## Streptomyces coelicolor 4-hydroxy-tetrahydrodipicolinate reductase (dapB) [O86836]

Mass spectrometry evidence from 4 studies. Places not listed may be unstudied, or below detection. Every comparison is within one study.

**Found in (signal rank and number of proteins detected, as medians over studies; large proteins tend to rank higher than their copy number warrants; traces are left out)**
cultured cells: rank 870 of 1900 (4 studies, 830 to 960)

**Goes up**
mycelium of Streptomyces coelicolor M1152 from batch fermentations vs mycelium of Streptomyces coelicolor M145 from batch fermentations | M1152 vs M145 at 33 h after inoculation | 1.5x (n=3)

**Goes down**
Streptomyces coelicolor colonies grown on SFM agar | strain 2H1I vs wild type | 1.7x (n=3)
Streptomyces coelicolor colonies grown on SFM agar | strain 9H1A vs wild type | 1.7x (n=3)